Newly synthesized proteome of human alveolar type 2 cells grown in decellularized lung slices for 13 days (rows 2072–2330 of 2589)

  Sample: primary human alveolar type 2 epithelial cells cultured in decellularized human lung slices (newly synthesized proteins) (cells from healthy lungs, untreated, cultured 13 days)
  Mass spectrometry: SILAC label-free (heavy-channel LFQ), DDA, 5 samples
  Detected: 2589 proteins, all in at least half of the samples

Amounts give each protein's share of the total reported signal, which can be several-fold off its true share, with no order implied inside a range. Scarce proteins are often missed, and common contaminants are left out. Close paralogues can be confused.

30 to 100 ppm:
AAMDC (Mth938 domain-containing protein) [Q9H7C9]; AASS (Alpha-aminoadipic semialdehyde synthase, mitochondrial) [Q9UDR5]; ABI3BP (Target of Nesh-SH3) [Q7Z7G0]; ACADL (Long-chain specific acyl-CoA dehydrogenase, mitochondrial) [P28330]; ACY1 (Aminoacylase-1) [Q03154]; ADAM9 (Disintegrin and metalloproteinase domain-containing protein 9) [Q13443]; ADD1 (Alpha-adducin) [P35611]; ADGRE5 (Adhesion G protein-coupled receptor E5) [P48960]; ANXA10 (Annexin A10) [Q9UJ72]; AP3M1 (AP-3 complex subunit mu-1) [Q9Y2T2]; AQP1 (Aquaporin-1) [P29972]; ARMT1 (Damage-control phosphatase ARMT1) [Q9H993]; ASL (Argininosuccinate lyase) [P04424]; ASNS (Asparagine synthetase [glutamine-hydrolyzing]) [P08243]; BACC1 (BPTF-associated chromatin complex component 1) [Q8IXM2]; BCAP29 (B-cell receptor-associated protein 29) [Q9UHQ4].
BCL10 (B-cell lymphoma/leukemia 10) [O95999]; BCL2L13 (Bcl-2-like protein 13) [Q9BXK5]; BIN1 (Myc box-dependent-interacting protein 1) [O00499]; BMP5 (Bone morphogenetic protein 5) [P22003]; C3 (Complement C3) [P01024]; CACNA2D1 (Voltage-dependent calcium channel subunit alpha-2/delta-1) [P54289]; CALD1 (Caldesmon) [Q05682]; CCDC51 (Mitochondrial potassium channel) [Q96ER9]; CD109 (CD109 antigen) [Q6YHK3]; CD74 (HLA class II histocompatibility antigen gamma chain) [P04233]; CDK1/CDK2/CDK3 (Cyclin-dependent kinase 1) [P06493]; CDK5RAP3 (CDK5 regulatory subunit-associated protein 3) [Q96JB5]; CELF2 (CUGBP Elav-like family member 2) [O95319]; CERT1 (Ceramide transfer protein) [Q9Y5P4]; CHMP3 (Charged multivesicular body protein 3) [Q9Y3E7]; CHMP4A (Charged multivesicular body protein 4a) [Q9BY43].
CHORDC1 (Cysteine and histidine-rich domain-containing protein 1) [Q9UHD1]; CLPX (ATP-dependent clpX-like chaperone, mitochondrial) [O76031]; COA4 (Cytochrome c oxidase assembly factor 4 homolog, mitochondrial) [Q9NYJ1]; COL4A5 (Collagen alpha-5(IV) chain) [P29400]; COMMD3 (COMM domain-containing protein 3) [Q9UBI1]; CORO2A (Coronin-2A) [Q92828]; CPD (Carboxypeptidase D) [O75976]; CRELD2 (Protein disulfide isomerase CRELD2) [Q6UXH1]; CSNK2A2 (Casein kinase II subunit alpha') [P19784]; CSTF2 (Cleavage stimulation factor subunit 2) [P33240]; CTNNBL1 (Beta-catenin-like protein 1) [Q8WYA6]; CUL4B (Cullin-4B) [Q13620]; CWC15 (Spliceosome-associated protein CWC15 homolog) [Q9P013]; DCPS (m7GpppX diphosphatase) [Q96C86]; DCTN4 (Dynactin subunit 4) [Q9UJW0]; DDRGK1 (DDRGK domain-containing protein 1) [Q96HY6].
DDX46 (Probable ATP-dependent RNA helicase DDX46) [Q7L014]; DGKA (Diacylglycerol kinase alpha) [P23743]; DHCR24 (Delta(24)-sterol reductase) [Q15392]; DHRS1 (Dehydrogenase/reductase SDR family member 1) [Q96LJ7]; DIAPH1 (Protein diaphanous homolog 1) [O60610]; DNAJA3 (DnaJ homolog subfamily A member 3, mitochondrial) [Q96EY1]; DNAJC11 (DnaJ homolog subfamily C member 11) [Q9NVH1]; DNM1L (Dynamin-1-like protein) [O00429]; DNPH1 (5-hydroxymethyl-dUMP N-hydrolase) [O43598]; DPM1 (Dolichol-phosphate mannosyltransferase subunit 1) [O60762]; DRG1 (Developmentally-regulated GTP-binding protein 1) [Q9Y295]; EBNA1BP2 (Probable rRNA-processing protein EBP2) [Q99848]; EEF1E1 (Eukaryotic translation elongation factor 1 epsilon-1) [O43324]; EIF2A (Eukaryotic translation initiation factor 2A) [Q9BY44]; EIF2AK2 (Interferon-induced, double-stranded RNA-activated protein kinase) [P19525]; ELANE (Neutrophil elastase) [P08246].
EMC1 (ER membrane protein complex subunit 1) [Q8N766]; EPB41L2 (Band 4.1-like protein 2) [O43491]; EPS8L1 (Epidermal growth factor receptor kinase substrate 8-like protein 1) [Q8TE68]; ERAP2 (Endoplasmic reticulum aminopeptidase 2) [Q6P179]; FCRL5 (Fc receptor-like protein 5) [Q96RD9]; FIP1L1 (Pre-mRNA 3'-end-processing factor FIP1) [Q6UN15]; FKBP8 (Peptidyl-prolyl cis-trans isomerase FKBP8) [Q14318]; FKBP9 (Peptidyl-prolyl cis-trans isomerase FKBP9) [O95302]; FLYWCH2 (FLYWCH family member 2) [Q96CP2]; GMPPA (Mannose-1-phosphate guanylyltransferase regulatory subunit alpha) [Q96IJ6]; GNA11 (Guanine nucleotide-binding protein subunit alpha-11) [P29992]; GOLGA2 (Golgin subfamily A member 2) [Q08379]; GSTM1/GSTM4 (Glutathione S-transferase Mu 1) [P09488]; GSTM2 (Glutathione S-transferase Mu 2) [P28161]; GTF2F2 (General transcription factor IIF subunit 2) [P13984]; HACD3 (Very-long-chain (3R)-3-hydroxyacyl-CoA dehydratase 3) [Q9P035].
HDHD2 (Haloacid dehalogenase-like hydrolase domain-containing protein 2) [Q9H0R4]; HK2 (Hexokinase-2) [P52789]; HLA-DPB1 (HLA class II histocompatibility antigen, DP beta 1 chain) [P04440]; HSD17B8 ((3R)-3-hydroxyacyl-CoA dehydrogenase) [Q92506]; HSPA2 (Heat shock-related 70 kDa protein 2) [P54652]; HUWE1 (E3 ubiquitin-protein ligase HUWE1) [Q7Z6Z7]; IDE (Insulin-degrading enzyme) [P14735]; IGF2BP3/IGF2BP1 (Insulin-like growth factor 2 mRNA-binding protein 3) [O00425]; ILK (Scaffold protein ILK) [Q13418]; ITPR3 (Inositol 1,4,5-trisphosphate-gated calcium channel ITPR3) [Q14573]; KLC2 (Kinesin light chain 2) [Q9H0B6]; KYAT1 (Kynurenine--oxoglutarate transaminase 1) [Q16773]; LACTB (Serine beta-lactamase-like protein LACTB, mitochondrial) [P83111]; LARP1 (La-related protein 1) [Q6PKG0]; LDLR (Low-density lipoprotein receptor) [P01130]; LIPH (Lipase member H) [Q8WWY8].
LOXL2 (Lysyl oxidase homolog 2) [Q9Y4K0]; LRRC8A (Volume-regulated anion channel subunit LRRC8A) [Q8IWT6]; LRRK2 (Leucine-rich repeat serine/threonine-protein kinase 2) [Q5S007]; LSM1 (U6 snRNA-associated Sm-like protein LSm1) [O15116]; LSS (Lanosterol synthase) [P48449]; LTBP2 (Latent-transforming growth factor beta-binding protein 2) [Q14767]; LYAR (Cell growth-regulating nucleolar protein) [Q9NX58]; LYPLAL1 (Lysophospholipase-like protein 1) [Q5VWZ2]; MCAM (Cell surface glycoprotein MUC18) [P43121]; MCM4 (DNA replication licensing factor MCM4) [P33991]; MCM6 (DNA replication licensing factor MCM6) [Q14566]; MFAP2 (Microfibrillar-associated protein 2) [P55001]; MMAB (Corrinoid adenosyltransferase MMAB) [Q96EY8]; MMRN1 (Multimerin-1) [Q13201]; MPI (Mannose-6-phosphate isomerase) [P34949]; MRE11 (Double-strand break repair protein MRE11) [P49959].
MRPL30 (Large ribosomal subunit protein uL30m) [Q8TCC3]; MRPS35 (Small ribosomal subunit protein mS35) [P82673]; MYL9 (Myosin regulatory light polypeptide 9) [P24844]; NAPG (Gamma-soluble NSF attachment protein) [Q99747]; NOL3 (Nucleolar protein 3) [O60936]; NOP2 (28S rRNA (cytosine(4447)-C(5))-methyltransferase) [P46087]; NPC1 (NPC intracellular cholesterol transporter 1) [O15118]; NRBP1 (Nuclear receptor-binding protein) [Q9UHY1]; NUP210 (Nuclear pore membrane glycoprotein 210) [Q8TEM1]; NUP43 (Nucleoporin Nup43) [Q8NFH3]; NUP54 (Nucleoporin p54) [Q7Z3B4]; NUP88 (Nuclear pore complex protein Nup88) [Q99567]; NUP98 (Nuclear pore complex protein Nup98-Nup96) [P52948]; OSBPL3 (Oxysterol-binding protein-related protein 3) [Q9H4L5]; PDLIM4 (PDZ and LIM domain protein 4) [P50479]; PDLIM7 (PDZ and LIM domain protein 7) [Q9NR12].
PFKL (ATP-dependent 6-phosphofructokinase, liver type) [P17858]; PITHD1 (PITH domain-containing protein 1) [Q9GZP4]; PITPNA (Phosphatidylinositol transfer protein alpha isoform) [Q00169]; PPCS (Phosphopantothenate--cysteine ligase) [Q9HAB8]; PPFIA1 (Liprin-alpha-1) [Q13136]; PPIL3 (Peptidyl-prolyl cis-trans isomerase-like 3) [Q9H2H8]; PPP1R2B/PPP1R2 (Protein phosphatase inhibitor 2 family member B) [Q6NXS1]; PPP1R9B (Neurabin-2) [Q96SB3]; PPP3R1 (Calcineurin subunit B type 1) [P63098]; PPP6C (Serine/threonine-protein phosphatase 6 catalytic subunit) [O00743]; PRKAA1 (5'-AMP-activated protein kinase catalytic subunit alpha-1) [Q13131]; PRPF8 (Pre-mRNA-processing-splicing factor 8) [Q6P2Q9]; PURB (Transcriptional regulator protein Pur-beta) [Q96QR8]; PYCARD (Apoptosis-associated speck-like protein containing a CARD) [Q9ULZ3]; PYCR2 (Pyrroline-5-carboxylate reductase 2) [Q96C36]; RAB31 (Ras-related protein Rab-31) [Q13636].
RAB32 (Ras-related protein Rab-32) [Q13637]; RAB5A (Ras-related protein Rab-5A) [P20339]; RABGGTA (Geranylgeranyl transferase type-2 subunit alpha) [Q92696]; RBM47 (RNA-binding protein 47) [A0AV96]; RBMS2 (RNA-binding motif, single-stranded-interacting protein 2) [Q15434]; RBPMS (RNA-binding protein with multiple splicing) [Q93062]; RBX1 (E3 ubiquitin-protein ligase RBX1) [P62877]; RDH11 (Retinol dehydrogenase 11) [Q8TC12]; RECQL (ATP-dependent DNA helicase Q1) [P46063]; REPS1 (RalBP1-associated Eps domain-containing protein 1) [Q96D71]; RETSAT (All-trans-retinol 13,14-reductase) [Q6NUM9]; RO60 (RNA-binding protein RO60) [P10155]; ROCK1 (Rho-associated protein kinase 1) [Q13464]; RPA3 (Replication protein A 14 kDa subunit) [P35244]; RRP9 (U3 small nucleolar RNA-interacting protein 2) [O43818]; SAMHD1 (Deoxynucleoside triphosphate triphosphohydrolase SAMHD1) [Q9Y3Z3].
SEC11A (Signal peptidase complex catalytic subunit SEC11A) [P67812]; SEC63 (Translocation protein SEC63 homolog) [Q9UGP8]; SF3B3 (Splicing factor 3B subunit 3) [Q15393]; SF3B6 (Splicing factor 3B subunit 6) [Q9Y3B4]; SH3GLB2 (Endophilin-B2) [Q9NR46]; SHC1/SHC2 (SHC-transforming protein 1) [P29353]; SLC25A12 (Electrogenic aspartate/glutamate antiporter SLC25A12, mitochondrial) [O75746]; SNRPA1 (U2 small nuclear ribonucleoprotein A') [P09661]; SNW1 (SNW domain-containing protein 1) [Q13573]; SON (Protein SON) [P18583]; SP100/SP140L (Nuclear autoantigen Sp-100) [P23497]; SPART (Spartin) [Q8N0X7]; SPR (Sepiapterin reductase) [P35270]; SRC (Proto-oncogene tyrosine-protein kinase Src) [P12931]; SRP54 (Signal recognition particle subunit SRP54) [P61011]; SRPRA (Signal recognition particle receptor subunit alpha) [P08240].
SRPX (Sushi repeat-containing protein SRPX) [P78539]; SRPX2 (Sushi repeat-containing protein SRPX2) [O60687]; STAMBP (STAM-binding protein) [O95630]; STAU1 (Double-stranded RNA-binding protein Staufen homolog 1) [O95793]; STIM1 (Stromal interaction molecule 1) [Q13586]; STK39 (STE20/SPS1-related proline-alanine-rich protein kinase) [Q9UEW8]; STRN (Striatin) [O43815]; STXBP2 (Syntaxin-binding protein 2) [Q15833]; SUPT16H (FACT complex subunit SPT16) [Q9Y5B9]; SURF4 (Surfeit locus protein 4) [O15260]; SYPL1 (Synaptophysin-like protein 1) [Q16563]; TAOK3 (Serine/threonine-protein kinase TAO3) [Q9H2K8]; TIGAR (Fructose-2,6-bisphosphatase TIGAR) [Q9NQ88]; TMCO1 (Calcium load-activated calcium channel) [Q9UM00]; TOMM34 (Mitochondrial import receptor subunit TOM34) [Q15785]; TPP2 (Tripeptidyl-peptidase 2) [P29144].
TRAFD1 (TRAF-type zinc finger domain-containing protein 1) [O14545]; TRMT112 (Multifunctional methyltransferase subunit TRM112-like protein) [Q9UI30]; TRNT1 (CCA tRNA nucleotidyltransferase 1, mitochondrial) [Q96Q11]; TSPO (Translocator protein) [P30536]; TUBG2/TUBG1 (Tubulin gamma-2 chain) [Q9NRH3]; UBE2V2 (Ubiquitin-conjugating enzyme E2 variant 2) [Q15819]; UBXN6 (UBX domain-containing protein 6) [Q9BZV1]; UROD (Uroporphyrinogen decarboxylase) [P06132]; USP7 (Ubiquitin carboxyl-terminal hydrolase 7) [Q93009]; VCAN (Versican core protein) [P13611]; VPS28 (Vacuolar protein sorting-associated protein 28 homolog) [Q9UK41]; WDR12 (Ribosome biogenesis protein WDR12) [Q9GZL7]; WNK1 (Serine/threonine-protein kinase WNK1) [Q9H4A3]; ZC3H11B/ZC3H11A (Zinc finger CCCH domain-containing protein 11B) [A0A1B0GTU1].

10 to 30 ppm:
ATAD1 (Outer mitochondrial transmembrane helix translocase) [Q8NBU5]; BAX (Apoptosis regulator BAX) [Q07812]; BCAT1 (Branched-chain-amino-acid aminotransferase, cytosolic) [P54687]; CCN5 (CCN family member 5) [O76076]; CIB1 (Calcium and integrin-binding protein 1) [Q99828]; CKAP5 (Cytoskeleton-associated protein 5) [Q14008]; CORO1A (Coronin-1A) [P31146]; CSNK1A1 (Casein kinase I isoform alpha) [P48729]; DAD1 (Dolichyl-diphosphooligosaccharide--protein glycosyltransferase subunit DAD1) [P61803]; DYNLT3 (Dynein light chain Tctex-type 3) [P51808]; ECM1 (Extracellular matrix protein 1) [Q16610]; EEF1A2 (Elongation factor 1-alpha 2) [Q05639]; ENTPD1 (Ectonucleoside triphosphate diphosphohydrolase 1) [P49961]; ESYT2 (Extended synaptotagmin-2) [A0FGR8]; FAM184B (Protein FAM184B) [Q9ULE4]; FBLIM1 (Filamin-binding LIM protein 1) [Q8WUP2]; FERMT2 (Fermitin family homolog 2) [Q96AC1]; FHL1 (Four and a half LIM domains protein 1) [Q13642]; GALK1 (Galactokinase) [P51570]; GBA1 (Lysosomal acid glucosylceramidase) [P04062]; GFM1 (Elongation factor G, mitochondrial) [Q96RP9]; HMCN1 (Hemicentin-1) [Q96RW7]; HMGN3 (High mobility group nucleosome-binding domain-containing protein 3) [Q15651]; LAMTOR2 (Ragulator complex protein LAMTOR2) [Q9Y2Q5]; LARP4 (La-related protein 4) [Q71RC2]; MAP7 (Ensconsin) [Q14244]; MAP7D1 (MAP7 domain-containing protein 1) [Q3KQU3]; MPP7 (MAGUK p55 subfamily member 7) [Q5T2T1]; MRPL15 (Large ribosomal subunit protein uL15m) [Q9P015].
MRPL45 (Large ribosomal subunit protein mL45) [Q9BRJ2]; MRPS5 (Small ribosomal subunit protein uS5m) [P82675]; NFKB1 (Nuclear factor NF-kappa-B p105 subunit) [P19838]; NUP35 (Nucleoporin NUP35) [Q8NFH5]; OGA (Protein O-GlcNAcase) [O60502]; OLFML3 (Olfactomedin-like protein 3) [Q9NRN5]; PPP4R1 (Serine/threonine-protein phosphatase 4 regulatory subunit 1) [Q8TF05]; RAP2C (Ras-related protein Rap-2c) [Q9Y3L5]; RDH13 (Retinol dehydrogenase 13) [Q8NBN7]; RTCA (RNA 3'-terminal phosphate cyclase) [O00442]; SEC16A (Protein transport protein Sec16A) [O15027]; SH3BP1/BARGIN (SH3 domain-binding protein 1) [Q9Y3L3]; SOSTDC1 (Sclerostin domain-containing protein 1) [Q6X4U4]; SYNGR2 (Synaptogyrin-2) [O43760]; THSD4 (Thrombospondin type-1 domain-containing protein 4) [Q6ZMP0]; THUMPD1 (THUMP domain-containing protein 1) [Q9NXG2]; TJP3 (Tight junction protein ZO-3) [O95049]; TM9SF2 (Transmembrane 9 superfamily member 2) [Q99805]; TMED5 (Transmembrane emp24 domain-containing protein 5) [Q9Y3A6]; XPNPEP1 (Xaa-Pro aminopeptidase 1) [Q9NQW7]; XRN2 (5'-3' exoribonuclease 2) [Q9H0D6]; ZMPSTE24 (CAAX prenyl protease 1 homolog) [O75844]; ZNF326 (DBIRD complex subunit ZNF326) [Q5BKZ1]; ZSWIM8 (Zinc finger SWIM domain-containing protein 8) [A7E2V4].